== Drosophila melanogaster MPN domain-containing protein CG4751 (CG4751) [Q9VKJ1] ==

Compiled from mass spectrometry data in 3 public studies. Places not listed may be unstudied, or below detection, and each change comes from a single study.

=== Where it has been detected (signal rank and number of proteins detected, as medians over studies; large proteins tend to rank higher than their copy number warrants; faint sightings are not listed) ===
* S2R+ cells  rank 1500 of 4200 (1 study)
* larva  rank 3400 of 5000 (1 study)
* prepupa  rank 4300 of 6900 (1 study)

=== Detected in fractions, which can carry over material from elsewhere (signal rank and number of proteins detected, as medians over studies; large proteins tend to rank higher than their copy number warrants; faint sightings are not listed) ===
* Kc167 cells, nucleus  rank 720 of 3600 (1 study)